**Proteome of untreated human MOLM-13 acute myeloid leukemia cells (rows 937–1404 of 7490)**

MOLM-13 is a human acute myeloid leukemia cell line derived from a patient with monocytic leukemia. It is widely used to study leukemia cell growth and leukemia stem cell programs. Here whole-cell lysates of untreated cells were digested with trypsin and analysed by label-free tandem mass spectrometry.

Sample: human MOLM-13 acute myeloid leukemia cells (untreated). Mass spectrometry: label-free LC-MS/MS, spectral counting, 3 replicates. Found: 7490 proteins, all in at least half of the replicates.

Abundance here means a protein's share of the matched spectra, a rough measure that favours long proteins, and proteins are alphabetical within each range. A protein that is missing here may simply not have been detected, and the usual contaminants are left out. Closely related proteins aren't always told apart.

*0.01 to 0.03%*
Gene	Protein id	Protein
AARS2	Q5JTZ9	Alanine--tRNA ligase, mitochondrial
ABCB10	Q9NRK6	ATP-binding cassette sub-family B member 10, mitochondrial
ABCD3	P28288	ATP-binding cassette sub-family D member 3
ACAD9	Q9H845	Complex I assembly factor ACAD9, mitochondrial
ACBD3	Q9H3P7	Golgi resident protein GCP60
ACP1	P24666	Low molecular weight phosphotyrosine protein phosphatase
ACSL3	O95573	Fatty acid CoA ligase Acsl3
ACTBL2	Q562R1	Beta-actin-like protein 2
ACTR1A	P61163	Alpha-centractin
ACY1	Q03154	Aminoacylase-1
ADA	P00813	Adenosine deaminase
ADGRE5	P48960	Adhesion G protein-coupled receptor E5
ADH5	P11766	Alcohol dehydrogenase class-3
ADPRS	Q9NX46	ADP-ribosylhydrolase ARH3
AGPS	O00116	Alkyldihydroxyacetonephosphate synthase, peroxisomal
AIP	O00170	AH receptor-interacting protein
AKAP8	O43823	A-kinase anchor protein 8
AKR1A1	P14550	Aldo-keto reductase family 1 member A1
ALDH4A1	P30038	Delta-1-pyrroline-5-carboxylate dehydrogenase, mitochondrial
ALDH9A1	P49189	4-trimethylaminobutyraldehyde dehydrogenase
ANKHD1	Q8IWZ3	Ankyrin repeat and KH domain-containing protein 1
ANP32B	Q92688	Acidic leucine-rich nuclear phosphoprotein 32 family member B
ANXA1	P04083	Annexin A1
ANXA11	P50995	Annexin A11
ANXA7	P20073	Annexin A7
AP1B1	Q10567	AP-1 complex subunit beta-1
AP1M1	Q9BXS5	AP-1 complex subunit mu-1
AP2A2	O94973	AP-2 complex subunit alpha-2
AP2M1	Q96CW1	AP-2 complex subunit mu
APBB1IP	Q7Z5R6	Amyloid beta A4 precursor protein-binding family B member 1-interacting protein
APOBR	Q0VD83	Apolipoprotein B receptor
APPL1	Q9UKG1	DCC-interacting protein 13-alpha
AQR	O60306	RNA helicase aquarius
ARFGAP2	Q8N6H7	ADP-ribosylation factor GTPase-activating protein 2
ARHGAP4	P98171	Rho GTPase-activating protein 4
ARHGEF6	Q15052	Rho guanine nucleotide exchange factor 6
ARID1A	O14497	AT-rich interactive domain-containing protein 1A
ARL6IP5	O75915	PRA1 family protein 3
ARPC5	O15511	Actin-related protein 2/3 complex subunit 5
ASCC3	Q8N3C0	Activating signal cointegrator 1 complex subunit 3
ASNS	P08243	Asparagine synthetase [glutamine-hydrolyzing]
ATL3	Q6DD88	Atlastin-3
ATM	Q13315	Serine-protein kinase ATM
ATP2B4	P23634	Plasma membrane calcium-transporting ATPase 4
ATP6V1E1	P36543	V-type proton ATPase subunit E 1
ATXN2L	Q8WWM7	Ataxin-2-like protein
BAG2	O95816	BAG family molecular chaperone regulator 2
BCAS2	O75934	Pre-mRNA-splicing factor SPF27
BCCIP	Q9P287	BRCA2 and CDKN1A-interacting protein
BLMH	Q13867	Bleomycin hydrolase
BMS1	Q14692	Ribosome biogenesis protein BMS1 homolog
BSG	P35613	Basigin
BTAF1	O14981	TATA-binding protein-associated factor 172
BUB3	O43684	Mitotic checkpoint protein BUB3
BYSL	Q13895	Bystin
CALU	O43852	Calumenin
CARM1	Q86X55	Histone-arginine methyltransferase CARM1
CARS2	Q9HA77	Probable cysteine--tRNA ligase, mitochondrial
CASP1	P29466	Caspase-1
CCDC124	Q96CT7	Coiled-coil domain-containing protein 124
CDK6	Q00534	Cyclin-dependent kinase 6
CDV3	Q9UKY7	Protein CDV3 homolog
CHERP	Q8IWX8	Calcium homeostasis endoplasmic reticulum protein
CIAPIN1	Q6FI81	Anamorsin
CLIC4	Q9Y696	Chloride intracellular channel protein 4
CLINT1	Q14677	Clathrin interactor 1
CLPX	O76031	ATP-dependent clpX-like chaperone, mitochondrial
CNP	P09543	2',3'-cyclic-nucleotide 3'-phosphodiesterase
COPG2	Q9UBF2	Coatomer subunit gamma-2
COPS2	P61201	COP9 signalosome complex subunit 2
CORO1B	Q9BR76	Coronin-1B
COX4I1	P13073	Cytochrome c oxidase subunit 4 isoform 1, mitochondrial
COX6B1	P14854	Cytochrome c oxidase subunit 6B1
CPD	O75976	Carboxypeptidase D
CPNE3	O75131	Copine-3
CPPED1	Q9BRF8	Serine/threonine-protein phosphatase CPPED1
CPSF2	Q9P2I0	Cleavage and polyadenylation specificity factor subunit 2
CPSF3	Q9UKF6	Cleavage and polyadenylation specificity factor subunit 3
CPSF6	Q16630	Cleavage and polyadenylation specificity factor subunit 6
CPT1A	P50416	Carnitine O-palmitoyltransferase 1, liver isoform
CPT2	P23786	Carnitine O-palmitoyltransferase 2, mitochondrial
CRKL	P46109	Crk-like protein
CSNK2A1	P68400	Casein kinase II subunit alpha
CSTF2	P33240	Cleavage stimulation factor subunit 2
CSTF2T	Q9H0L4	Cleavage stimulation factor subunit 2 tau variant
CTNNBL1	Q8WYA6	Beta-catenin-like protein 1
CUL1	Q13616	Cullin-1
CUL4A	Q13619	Cullin-4A
CUTA	O60888	Protein CutA
CWC22	Q9HCG8	Pre-mRNA-splicing factor CWC22 homolog
CYB5R3	P00387	NADH-cytochrome b5 reductase 3
CYCS	P99999	Cytochrome c
CYP51A1	Q16850	Lanosterol 14-alpha demethylase
DACH1	Q9UI36	Dachshund homolog 1
DAZAP1	Q96EP5	DAZ-associated protein 1
DBI	P07108	Acyl-CoA-binding protein
DCTN2	Q13561	Dynactin subunit 2
DDT	P30046	D-dopachrome decarboxylase
DDX23	Q9BUQ8	Probable ATP-dependent RNA helicase DDX23
DDX50	Q9BQ39	ATP-dependent RNA helicase DDX50
DDX54	Q8TDD1	ATP-dependent RNA helicase DDX54
DEF6	Q9H4E7	Differentially expressed in FDCP 6 homolog
DHX30	Q7L2E3	ATP-dependent RNA helicase DHX30
DIDO1	Q9BTC0	Death-inducer obliterator 1
DLAT	P10515	Dihydrolipoyllysine-residue acetyltransferase component of pyruvate dehydrogenase complex, mitochondrial
DLST	P36957	Dihydrolipoyllysine-residue succinyltransferase component of 2-oxoglutarate dehydrogenase complex, mitochondrial
DNAJB11	Q9UBS4	DnaJ homolog subfamily B member 11
DNAJC13	O75165	DnaJ homolog subfamily C member 13
DNAJC3	Q13217	DnaJ homolog subfamily C member 3
DNAJC8	O75937	DnaJ homolog subfamily C member 8
DNAJC9	Q8WXX5	DnaJ homolog subfamily C member 9
DNPH1	O43598	5-hydroxymethyl-dUMP N-hydrolase
DNTTIP2	Q5QJE6	Deoxynucleotidyltransferase terminal-interacting protein 2
DOCK10	Q96BY6	Dedicator of cytokinesis protein 10
DOHH	Q9BU89	Deoxyhypusine hydroxylase
DRG1	Q9Y295	Developmentally-regulated GTP-binding protein 1
DUS3L	Q96G46	tRNA-dihydrouridine(47) synthase [NAD(P)(+)]-like
DYNC1I2	Q13409	Cytoplasmic dynein 1 intermediate chain 2
DYNC1LI1	Q9Y6G9	Cytoplasmic dynein 1 light intermediate chain 1
ECHS1	P30084	Enoyl-CoA hydratase, mitochondrial
EDC4	Q6P2E9	Enhancer of mRNA-decapping protein 4
EIF1	P41567	Eukaryotic translation initiation factor 1
EIF2B2	P49770	Translation initiation factor eIF2B subunit beta
EIF3K	Q9UBQ5	Eukaryotic translation initiation factor 3 subunit K
EIF4E	P06730	Eukaryotic translation initiation factor 4E
EIF5	P55010	Eukaryotic translation initiation factor 5
ELAC2	Q9BQ52	Zinc phosphodiesterase ELAC protein 2
ELF1	P32519	ETS-related transcription factor Elf-1
ELP3	Q9H9T3	Elongator complex protein 3
EPS15L1	Q9UBC2	Epidermal growth factor receptor substrate 15-like 1
ERAP1	Q9NZ08	Endoplasmic reticulum aminopeptidase 1
ERLIN2	O94905	Erlin-2
ERO1A	Q96HE7	ERO1-like protein alpha
ESF1	Q9H501	ESF1 homolog
EXOSC10	Q01780	Exosome complex component 10
FAM120A	Q9NZB2	Constitutive coactivator of PPAR-gamma-like protein 1
FDPS	P14324	Farnesyl pyrophosphate synthase
FIP1L1	Q6UN15	Pre-mRNA 3'-end-processing factor FIP1
FKBP3	Q00688	Peptidyl-prolyl cis-trans isomerase FKBP3
FKBP8	Q14318	Peptidyl-prolyl cis-trans isomerase FKBP8
FMC1	Q96HJ9	Protein FMC1 homolog
FMNL1	O95466	Formin-like protein 1
FUBP3	Q96I24	Far upstream element-binding protein 3
FXR1	P51114	RNA-binding protein FXR1
GAPVD1	Q14C86	GTPase-activating protein and VPS9 domain-containing protein 1
GCDH	Q92947	Glutaryl-CoA dehydrogenase, mitochondrial
GFPT1	Q06210	Glutamine--fructose-6-phosphate aminotransferase [isomerizing] 1
GFUS	Q13630	GDP-L-fucose synthase
GIGYF2	Q6Y7W6	GRB10-interacting GYF protein 2
GINS4	Q9BRT9	DNA replication complex GINS protein SLD5
GLA	P06280	Alpha-galactosidase A
GLOD4	Q9HC38	Glyoxalase domain-containing protein 4
GMIP	Q9P107	GEM-interacting protein
GNAI3	P08754	Guanine nucleotide-binding protein G(i) subunit alpha-3
GNB1	P62873	Guanine nucleotide-binding protein G(I)/G(S)/G(T) subunit beta-1
GOLPH3	Q9H4A6	Golgi phosphoprotein 3
GRN	P28799	Progranulin
GRWD1	Q9BQ67	Glutamate-rich WD repeat-containing protein 1
GSS	P48637	Glutathione synthetase
GTPBP4	Q9BZE4	GTP-binding protein 4
H1-4	P10412	Histone H1.4
H2AC7	P20671	Histone H2A type 1-D
H2AX	P16104	Histone H2AX
HARS1	P12081	Histidine--tRNA ligase, cytoplasmic
HBS1L	Q9Y450	HBS1-like protein
HLA-C	P10321	HLA class I histocompatibility antigen, C alpha chain
HMGB3	O15347	High mobility group protein B3
HMGN1	P05114	Non-histone chromosomal protein HMG-14
HMOX2	P30519	Heme oxygenase 2
HNRNPA0	Q13151	Heterogeneous nuclear ribonucleoprotein A0
HPRT1	P00492	Hypoxanthine-guanine phosphoribosyltransferase
IDH3A	P50213	Isocitrate dehydrogenase [NAD] subunit alpha, mitochondrial
IDI1	Q13907	Isopentenyl-diphosphate Delta-isomerase 1
ILVBL	A1L0T0	2-hydroxyacyl-CoA lyase 2
IMPA1	P29218	Inositol monophosphatase 1
IMPDH1	P20839	Inosine-5'-monophosphate dehydrogenase 1
IREB2	P48200	Iron-responsive element-binding protein 2
IVD	P26440	Isovaleryl-CoA dehydrogenase, mitochondrial
KCNAB2	Q13303	Voltage-gated potassium channel subunit beta-2
KDM1A	O60341	Lysine-specific histone demethylase 1A
KHDRBS1	Q07666	KH domain-containing, RNA-binding, signal transduction-associated protein 1
KIF11	P52732	Kinesin-like protein KIF11
KIF2A	O00139	Kinesin-like protein KIF2A
KLC1	Q07866	Kinesin light chain 1
KPNA6	O60684	Importin subunit alpha-7
LASP1	Q14847	LIM and SH3 domain protein 1
LETM1	O95202	Mitochondrial proton/calcium exchanger protein
LIG3	P49916	DNA ligase 3
LMAN1	P49257	Protein ERGIC-53
LRRC40	Q9H9A6	Leucine-rich repeat-containing protein 40
LSM3	P62310	U6 snRNA-associated Sm-like protein LSm3
LSM7	Q9UK45	U6 snRNA-associated Sm-like protein LSm7
LSS	P48449	Lanosterol synthase
LUC7L2	Q9Y383	Putative RNA-binding protein Luc7-like 2
LYAR	Q9NX58	Cell growth-regulating nucleolar protein
MAGOH	P61326	Protein mago nashi homolog
MAP1S	Q66K74	Microtubule-associated protein 1S
MAT2B	Q9NZL9	Methionine adenosyltransferase 2 subunit beta
MCMBP	Q9BTE3	Mini-chromosome maintenance complex-binding protein
MEMO1	Q9Y316	Protein MEMO1
METAP1	P53582	Methionine aminopeptidase 1
MIA3	Q5JRA6	Transport and Golgi organization protein 1 homolog
MMS19	Q96T76	MMS19 nucleotide excision repair protein homolog
MOS	P00540	Proto-oncogene serine/threonine-protein kinase mos
MRPL1	Q9BYD6	Large ribosomal subunit protein uL1m
MRPL13	Q9BYD1	Large ribosomal subunit protein uL13m
MRPL15	Q9P015	Large ribosomal subunit protein uL15m
MRPL38	Q96DV4	Large ribosomal subunit protein mL38
MRPL47	Q9HD33	Large ribosomal subunit protein uL29m
MRPS31	Q92665	Small ribosomal subunit protein mS31
MRPS34	P82930	Small ribosomal subunit protein mS34
MRTO4	Q9UKD2	mRNA turnover protein 4 homolog
MSH6	P52701	DNA mismatch repair protein Msh6
MT-CO2	P00403	Cytochrome c oxidase subunit 2
MTCH2	Q9Y6C9	Mitochondrial carrier homolog 2
MTPN	P58546	Myotrophin
MTX1	Q13505	Metaxin-1
MYL12A	P19105	Myosin regulatory light chain 12A
NAE1	Q13564	NEDD8-activating enzyme E1 regulatory subunit
NANS	Q9NR45	N-acetylneuraminate-9-phosphate synthase
NBN	O60934	Nibrin
NCAPG	Q9BPX3	Condensin complex subunit 3
NCBP1	Q09161	Nuclear cap-binding protein subunit 1
NCF1	P14598	Neutrophil cytosol factor 1
NCLN	Q969V3	BOS complex subunit NCLN
NDUFA5	Q16718	NADH dehydrogenase [ubiquinone] 1 alpha subcomplex subunit 5
NDUFB9	Q9Y6M9	NADH dehydrogenase [ubiquinone] 1 beta subcomplex subunit 9
NDUFV1	P49821	NADH dehydrogenase [ubiquinone] flavoprotein 1, mitochondrial
NDUFV2	P19404	NADH dehydrogenase [ubiquinone] flavoprotein 2, mitochondrial
NIFK	Q9BYG3	MKI67 FHA domain-interacting nucleolar phosphoprotein
NIPBL	Q6KC79	Nipped-B-like protein
NMT1	P30419	Glycylpeptide N-tetradecanoyltransferase 1
NOMO2/NOMO3	Q5JPE7	BOS complex subunit NOMO2
NP_003917.1	NP_003917.1	methyl-CpG-binding domain protein 3
NSDHL	Q15738	Sterol-4-alpha-carboxylate 3-dehydrogenase, decarboxylating
NUP188	Q5SRE5	Nucleoporin NUP188
NUP50	Q9UKX7	Nuclear pore complex protein Nup50
NUP54	Q7Z3B4	Nucleoporin p54
NUP62	P37198	Nuclear pore glycoprotein p62
NUP85	Q9BW27	Nuclear pore complex protein Nup85
OGT	O15294	UDP-N-acetylglucosamine--peptide N-acetylglucosaminyltransferase 110 kDa subunit
OPN3	Q9H1Y3	Opsin-3
OSBP	P22059	Oxysterol-binding protein 1
OSBPL8	Q9BZF1	Oxysterol-binding protein-related protein 8
OSGEP	Q9NPF4	tRNA N6-adenosine threonylcarbamoyltransferase
OTUB1	Q96FW1	Ubiquitin thioesterase OTUB1
P4HA1	P13674	Prolyl 4-hydroxylase subunit alpha-1
PABPC4	Q13310	Polyadenylate-binding protein 4
PABPN1	Q86U42	Polyadenylate-binding protein 2
PACSIN2	Q9UNF0	Protein kinase C and casein kinase substrate in neurons protein 2
PAF1	Q8N7H5	RNA polymerase II-associated factor 1 homolog
PAFAH1B1	P43034	Platelet-activating factor acetylhydrolase IB subunit beta
PCK2	Q16822	Phosphoenolpyruvate carboxykinase [GTP], mitochondrial
PCMT1	P22061	Protein-L-isoaspartate(D-aspartate) O-methyltransferase
PDCD5	O14737	Programmed cell death protein 5
PDCD6	O75340	Programmed cell death protein 6
PDHA1	P08559	Pyruvate dehydrogenase E1 component subunit alpha, somatic form, mitochondrial
PDXDC1	Q6P996	Pyridoxal-dependent decarboxylase domain-containing protein 1
PDXK	O00764	Pyridoxal kinase
PES1	O00541	Pescadillo homolog
PFDN2	Q9UHV9	Prefoldin subunit 2
PGP	A6NDG6	Glycerol-3-phosphate phosphatase
PHIP	Q8WWQ0	PH-interacting protein
PIN1	Q13526	Peptidyl-prolyl cis-trans isomerase NIMA-interacting 1
PITRM1	Q5JRX3	Presequence protease, mitochondrial
PKN1	Q16512	Serine/threonine-protein kinase N1
PLAA	Q9Y263	Phospholipase A-2-activating protein
PLAUR	Q03405	Urokinase plasminogen activator surface receptor
PLCG2	P16885	1-phosphatidylinositol 4,5-bisphosphate phosphodiesterase gamma-2
PMM2	O15305	Phosphomannomutase 2
PMPCB	O75439	Mitochondrial-processing peptidase subunit beta
PNN	Q9H307	Pinin
PNPO	Q9NVS9	Pyridoxine-5'-phosphate oxidase
POLR1C	O15160	DNA-directed RNA polymerases I and III subunit RPAC1
POLR2B	P30876	DNA-directed RNA polymerase II subunit RPB2
POR	P16435	NADPH--cytochrome P450 reductase
PPID	Q08752	Peptidyl-prolyl cis-trans isomerase D
PPIF	P30405	Peptidyl-prolyl cis-trans isomerase F, mitochondrial
PPIH	O43447	Peptidyl-prolyl cis-trans isomerase H
PPIL1	Q9Y3C6	Peptidyl-prolyl cis-trans isomerase-like 1
PPP1CA	P62136	Serine/threonine-protein phosphatase PP1-alpha catalytic subunit
PPP1CC	P36873	Serine/threonine-protein phosphatase PP1-gamma catalytic subunit
PPP1R14B	Q96C90	Protein phosphatase 1 regulatory subunit 14B
PPP2CB	P62714	Serine/threonine-protein phosphatase 2A catalytic subunit beta isoform
PPP5C	P53041	Serine/threonine-protein phosphatase 5
PPP6C	O00743	Serine/threonine-protein phosphatase 6 catalytic subunit
PPP6R1	Q9UPN7	Serine/threonine-protein phosphatase 6 regulatory subunit 1
PRG2	P13727	Bone marrow proteoglycan
PRKAR2A	P13861	cAMP-dependent protein kinase type II-alpha regulatory subunit
PRKCD	Q05655	Protein kinase C delta type
PRP4K	Q13523	Serine/threonine-protein kinase PRP4 homolog
PRPF31	Q8WWY3	U4/U6 small nuclear ribonucleoprotein Prp31
PRPF4	O43172	U4/U6 small nuclear ribonucleoprotein Prp4
PRRC2A	P48634	Protein PRRC2A
PRSS57	Q6UWY2	Serine protease 57
PSAP	P07602	Prosaposin
PSMA3	P25788	Proteasome subunit alpha type-3
PSMA5	P28066	Proteasome subunit alpha type-5
PSMD14	O00487	26S proteasome non-ATPase regulatory subunit 14
PSMD5	Q16401	26S proteasome non-ATPase regulatory subunit 5
PSMD8	P48556	26S proteasome non-ATPase regulatory subunit 8
PSMF1	Q92530	Proteasome inhibitor PI31 subunit
PSMG2	Q969U7	Proteasome assembly chaperone 2
PTCD3	Q96EY7	Small ribosomal subunit protein mS39
PTGES3	Q15185	Prostaglandin E synthase 3
PTK2B	Q14289	Protein-tyrosine kinase 2-beta
PTPN11	Q06124	Tyrosine-protein phosphatase non-receptor type 11
PUM3	Q15397	Pumilio homolog 3
PUS1	Q9Y606	Pseudouridylate synthase 1 homolog
PUS7	Q96PZ0	Pseudouridylate synthase 7 homolog
PWP2	Q15269	Periodic tryptophan protein 2 homolog
RAB11B	Q15907	Ras-related protein Rab-11B
RAB14	P61106	Ras-related protein Rab-14
RAB1B	Q9H0U4	Ras-related protein Rab-1B
RAB3GAP2	Q9H2M9	Rab3 GTPase-activating protein non-catalytic subunit
RAB5C	P51148	Ras-related protein Rab-5C
RAB8A	P61006	Ras-related protein Rab-8A
RAC2	P15153	Ras-related C3 botulinum toxin substrate 2
RAD21	O60216	Double-strand-break repair protein rad21 homolog
RALY	Q9UKM9	RNA-binding protein Raly
RBM28	Q9NW13	RNA-binding protein 28
RCOR1	Q9UKL0	REST corepressor 1
RCSD1	Q6JBY9	CapZ-interacting protein
RHOG	P84095	Rho-related GTP-binding protein RhoG
RNASEH2A	O75792	Ribonuclease H2 subunit A
RNASET2	O00584	Ribonuclease T2
RNF20	Q5VTR2	E3 ubiquitin-protein ligase BRE1A
RNPS1	Q15287	RNA-binding protein with serine-rich domain 1
RO60	P10155	RNA-binding protein RO60
RPA2	P15927	Replication protein A 32 kDa subunit
RPA3	P35244	Replication protein A 14 kDa subunit
RPF2	Q9H7B2	Ribosome production factor 2 homolog
RPL18	Q07020	Large ribosomal subunit protein eL18
RPL19	P84098	Large ribosomal subunit protein eL19
RPL22	P35268	Large ribosomal subunit protein eL22
RPL24	P83731	Large ribosomal subunit protein eL24
RPL27	P61353	Large ribosomal subunit protein eL27
RPL30	P62888	Large ribosomal subunit protein eL30
RPRD1B	Q9NQG5	Regulation of nuclear pre-mRNA domain-containing protein 1B
RPS24	P62847	Small ribosomal subunit protein eS24
RPS25	P62851	Small ribosomal subunit protein eS25
RRM2	P31350	Ribonucleoside-diphosphate reductase subunit M2
RRP1B	Q14684	Ribosomal RNA processing protein 1 homolog B
RTN4	Q9NQC3	Reticulon-4
SAP18	O00422	Histone deacetylase complex subunit SAP18
SAR1A	Q9NR31	Small COPII coat GTPase SAR1A
SARNP	P82979	SAP domain-containing ribonucleoprotein
SARS1	P49591	Serine--tRNA ligase, cytoplasmic
SARS2	Q9NP81	Serine--tRNA ligase, mitochondrial
SART3	Q15020	Spliceosome associated factor 3, U4/U6 recycling protein
SBNO1	A3KN83	Protein strawberry notch homolog 1
SCFD1	Q8WVM8	Sec1 family domain-containing protein 1
SDHB	P21912	Succinate dehydrogenase [ubiquinone] iron-sulfur subunit, mitochondrial
SEC16A	O15027	Protein transport protein Sec16A
SEC23IP	Q9Y6Y8	SEC23-interacting protein
SEC61A1	P61619	Protein transport protein Sec61 subunit alpha isoform 1
SF3A2	Q15428	Splicing factor 3A subunit 2
SF3B4	Q15427	Splicing factor 3B subunit 4
SFXN1	Q9H9B4	Sideroflexin-1
SGTA	O43765	Small glutamine-rich tetratricopeptide repeat-containing protein alpha
SH3BGRL	O75368	Adapter SH3BGRL
SKP1	P63208	S-phase kinase-associated protein 1
SLC25A1	P53007	Tricarboxylate transport protein, mitochondrial
SLC25A11	Q02978	Mitochondrial 2-oxoglutarate/malate carrier protein
SLC25A13	Q9UJS0	Electrogenic aspartate/glutamate antiporter SLC25A13, mitochondrial
SLIRP	Q9GZT3	SRA stem-loop-interacting RNA-binding protein, mitochondrial
SLK	Q9H2G2	STE20-like serine/threonine-protein kinase
SLTM	Q9NWH9	SAFB-like transcription modulator
SMARCA2	P51531	SWI/SNF-related matrix-associated actin-dependent regulator of chromatin subfamily A member 2
SMARCA4	P51532	SWI/SNF-related matrix-associated actin-dependent regulator of chromatin subfamily A member 4
SMARCD2	Q92925	SWI/SNF-related matrix-associated actin-dependent regulator of chromatin subfamily D member 2
SMARCE1	Q969G3	SWI/SNF-related matrix-associated actin-dependent regulator of chromatin subfamily E member 1
SMU1	Q2TAY7	WD40 repeat-containing protein SMU1
SNRNP40	Q96DI7	U5 small nuclear ribonucleoprotein 40 kDa protein
SNRPA	P09012	U1 small nuclear ribonucleoprotein A
SNRPD1	P62314	Small nuclear ribonucleoprotein Sm D1
SNTB1	Q13884	Beta-1-syntrophin
SNU13	P55769	NHP2-like protein 1
SNX2	O60749	Sorting nexin-2
SNX5	Q9Y5X3	Sorting nexin-5
SOD2	P04179	Superoxide dismutase [Mn], mitochondrial
SPAG9	O60271	C-Jun-amino-terminal kinase-interacting protein 4
SPART	Q8N0X7	Spartin
SPN	P16150	Leukosialin
SQOR	Q9Y6N5	Sulfide:quinone oxidoreductase, mitochondrial
SRGN	P10124	Serglycin
SRP14	P37108	Signal recognition particle 14 kDa protein
SRP72	O76094	Signal recognition particle subunit SRP72
SRPRB	Q9Y5M8	Signal recognition particle receptor subunit beta
SRRM1	Q8IYB3	Serine/arginine repetitive matrix protein 1
SRSF11	Q05519	Serine/arginine-rich splicing factor 11
SRSF5	Q13243	Serine/arginine-rich splicing factor 5
SRSF7	Q16629	Serine/arginine-rich splicing factor 7
SRSF9	Q13242	Serine/arginine-rich splicing factor 9
SSBP1	Q04837	Single-stranded DNA-binding protein, mitochondrial
SSR1	P43307	Translocon-associated protein subunit alpha
STAT1	P42224	Signal transducer and activator of transcription 1-alpha/beta
STAU2	Q9NUL3	Double-stranded RNA-binding protein Staufen homolog 2
STING1	Q86WV6	Stimulator of interferon genes protein
STK4	Q13043	Serine/threonine-protein kinase 4
STT3A	P46977	Dolichyl-diphosphooligosaccharide--protein glycosyltransferase subunit STT3A
STXBP3	O00186	Syntaxin-binding protein 3
SUCLA2	Q9P2R7	Succinate--CoA ligase [ADP-forming] subunit beta, mitochondrial
SUCLG2	Q96I99	Succinate--CoA ligase [GDP-forming] subunit beta, mitochondrial
SUN2	Q9UH99	SUN domain-containing protein 2
SUPT5H	O00267	Transcription elongation factor SPT5
SYK	P43405	Tyrosine-protein kinase SYK
TAOK3	Q9H2K8	Serine/threonine-protein kinase TAO3
TBC1D5	Q92609	TBC1 domain family member 5
TBCA	O75347	Tubulin-specific chaperone A
TBCE	Q15813	Tubulin-specific chaperone E
TBL3	Q12788	Transducin beta-like protein 3
TCOF1	Q13428	Treacle protein
TECR	Q9NZ01	Very-long-chain enoyl-CoA reductase
TFAM	Q00059	Transcription factor A, mitochondrial
THOC1	Q96FV9	THO complex subunit 1
THOC2	Q8NI27	THO complex subunit 2
TIAL1	Q01085	Nucleolysin TIAR
TIMM13	Q9Y5L4	Mitochondrial import inner membrane translocase subunit Tim13
TIMM50	Q3ZCQ8	Mitochondrial import inner membrane translocase subunit TIM50
TM9SF2	Q99805	Transmembrane 9 superfamily member 2
TMED10	P49755	Transmembrane emp24 domain-containing protein 10
TMED9	Q9BVK6	Transmembrane emp24 domain-containing protein 9
TMSB10	P63313	Thymosin beta-10
TMX1	Q9H3N1	Thioredoxin-related transmembrane protein 1
TNPO2	O14787	Transportin-2
TOM1	O60784	Target of Myb1 membrane trafficking protein
TOR1AIP1	Q5JTV8	Torsin-1A-interacting protein 1
TPD52	P55327	Tumor protein D52
TPD52L2	O43399	Tumor protein D54
TPM4	P67936	Tropomyosin alpha-4 chain
TPP1	O14773	Tripeptidyl-peptidase 1
TPT1	P13693	Translationally-controlled tumor protein
TRIM72	Q6ZMU5	Tripartite motif-containing protein 72
TRIP12	Q14669	E3 ubiquitin-protein ligase TRIP12
TRMT10C	Q7L0Y3	tRNA methyltransferase 10 homolog C
TRMT2A	Q8IZ69	tRNA (uracil-5-)-methyltransferase homolog A
TRMT6	Q9UJA5	tRNA (adenine(58)-N(1))-methyltransferase non-catalytic subunit TRM6
TTC1	Q99614	Tetratricopeptide repeat protein 1
TTN	Q8WZ42	Titin
TXNRD1	Q16881	Thioredoxin reductase 1, cytoplasmic
TYMS	P04818	Thymidylate synthase
U2SURP	O15042	U2 snRNP-associated SURP motif-containing protein
UBE2L3	P68036	Ubiquitin-conjugating enzyme E2 L3
UBE2O	Q9C0C9	(E3-independent) E2 ubiquitin-conjugating enzyme
UBE2V1	Q13404	Ubiquitin-conjugating enzyme E2 variant 1
UBR5	O95071	E3 ubiquitin-protein ligase UBR5
UBR7	Q8N806	Putative E3 ubiquitin-protein ligase UBR7
UBXN1	Q04323	UBX domain-containing protein 1
UPF2	Q9HAU5	Regulator of nonsense transcripts 2
UQCRB	P14927	Cytochrome b-c1 complex subunit 7
UQCRFS1	P47985	Cytochrome b-c1 complex subunit Rieske, mitochondrial
USP10	Q14694	Ubiquitin carboxyl-terminal hydrolase 10
USP9X	Q93008	Ubiquitin carboxyl-terminal hydrolase 9X
UTP18	Q9Y5J1	U3 small nucleolar RNA-associated protein 18 homolog
VAV1	P15498	Proto-oncogene vav
VPS13C	Q709C8	Intermembrane lipid transfer protein VPS13C
VPS4B	O75351	Vacuolar protein sorting-associated protein 4B
VTA1	Q9NP79	Vacuolar protein sorting-associated protein VTA1 homolog
WAS	P42768	Actin nucleation-promoting factor WAS
WASHC5	Q12768	WASH complex subunit 5
WDR3	Q9UNX4	WD repeat-containing protein 3
WDR36	Q8NI36	WD repeat-containing protein 36
WNK1	Q9H4A3	Serine/threonine-protein kinase WNK1
ZC3H15	Q8WU90	Zinc finger CCCH domain-containing protein 15
ZMPSTE24	O75844	CAAX prenyl protease 1 homolog
ZNF638	Q14966	Zinc finger protein 638
ZPR1	O75312	Zinc finger protein ZPR1